**Sus scrofa ST13 Hsp70 interacting protein (ST13)**

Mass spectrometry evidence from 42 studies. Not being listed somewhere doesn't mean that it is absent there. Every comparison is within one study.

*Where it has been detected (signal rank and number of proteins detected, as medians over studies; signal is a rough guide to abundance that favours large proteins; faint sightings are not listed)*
pancreatic ductal organoids  rank 260 of 8300 (1 study)
pituitary gland  rank 230 of 6400 (1 study)
endometrium  rank 210 of 5100 (1 study)
pancreas  rank 290 of 6500 (2 studies, 220 to 360)
granulosa cells  rank 250 of 3700 (2 studies, 190 to 300)
peripheral blood mononuclear cells  rank 230 of 2800 (1 study)
airway leukocytes  rank 220 of 2400 (1 study)
lung  rank 320 of 4600 (1 study)
longissimus dorsi muscle  rank 340 of 5100 (1 study)
kidney  rank 290 of 3300 (1 study)
lung  rank 370 of 4200 (2 studies, 220 to 520)
lung lower lobe  rank 320 of 3200 (1 study)
fermented sausage (Sus scrofa with Lactococcus lactis)  rank 250 of 1900 (1 study)
lung upper lobe  rank 310 of 2900 (1 study)
liver  rank 370 of 3700 (2 studies, 300 to 450)
jejunum  rank 220 of 1300 (1 study)
jejunum (Sus scrofa domesticus with Porcine epidemic diarrhea virus)  rank 220 of 1300 (1 study)
caudate nucleus  rank 520 of 5100 (1 study)
articular cartilage  rank 180 of 520 (1 study)
jejunum  rank 460 of 3500 (1 study)
cerebral cortex  rank 540 of 4600 (1 study)
proximal colon  rank 480 of 3500 (1 study)
skeletal muscle  rank 360 of 1900 (2 studies, 350 to 370)
heart left ventricle  rank 420 of 2400 (2 studies, 300 to 540)
skeletal muscle  rank 250 of 780 (1 study)
distal colon  rank 580 of 3200 (1 study)
sperm  rank 440 of 1800 (1 study)
artery  rank 490 of 2100 (1 study)
bladder urothelium  rank 240 of 490 (1 study)
breast  rank 500 of 2200 (1 study)
ileum  rank 620 of 3300 (1 study)
IPEC-J2 cells (Sus scrofa with Salmonella enterica)  rank 500 of 2100 (1 study)
cecum  rank 670 of 3500 (1 study)
anterior pituitary cells  rank 940 of 6400 (1 study)
heart  rank 600 of 2400 (1 study)
IPEC-J2 cells  rank 560 of 2000 (1 study)
small intestine submucosa  rank 470 of 1300 (1 study)
sperm  rank 610 of 1700 (1 study)
duodenum  rank 950 of 3500 (1 study)
heart  rank 640 of 1400 (1 study)
blood plasma  rank 700 of 1000 (1 study)
vocal fold  rank 880 of 1600 (1 study)
oocytes  rank 1000 of 1700 (1 study)
stomach pylorus  rank 1600 of 3000 (1 study)

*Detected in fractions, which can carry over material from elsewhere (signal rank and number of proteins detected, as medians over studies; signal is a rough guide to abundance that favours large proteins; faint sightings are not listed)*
kidney, cytosol  rank 95 of 1600 (1 study)
liver, cytosol  rank 140 of 1300 (1 study)
stomach, decellularized extracellular matrix  rank 140 of 660 (1 study)
gastric parietal cells, stimulation-associated vesicles  rank 380 of 2400 (1 study)
gastric parietal cells, tubulovesicles  rank 410 of 2400 (1 study)
seminal plasma, extracellular vesicles  rank 360 of 1700 (2 studies, 260 to 470)
liver, microsomes  rank 410 of 1800 (1 study)

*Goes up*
abdominal sepsis with early APRV vs sham laparotomy [blood plasma of female Yorkshire pigs depleted of abundant proteins, 36 h into the experiment]: 4x (n=4)
6 months vs 0 months old, small-body Lijiang pigs [longissimus dorsi muscle of small-body Lijiang pigs]: 1.5x (n=3)